Tb927.10.1320 – hypothetical protein, conserved in Trypanosoma brucei [Tb927.10.1320:mRNA-p1]

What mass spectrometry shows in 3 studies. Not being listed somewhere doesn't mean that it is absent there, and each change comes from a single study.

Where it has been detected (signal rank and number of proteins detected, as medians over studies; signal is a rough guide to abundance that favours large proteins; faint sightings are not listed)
bloodstream form; no. 2000 of 3900 (1 study)
cultured cells; no. 2200 of 3800 (2 studies, 2100 to 2400)

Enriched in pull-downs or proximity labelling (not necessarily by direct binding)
streptavidin pull-downs from Trypanosoma brucei bloodstream forms; CARP3-BirA* proximity labelling vs control: quantified only in CARP3-BirA* (n=3)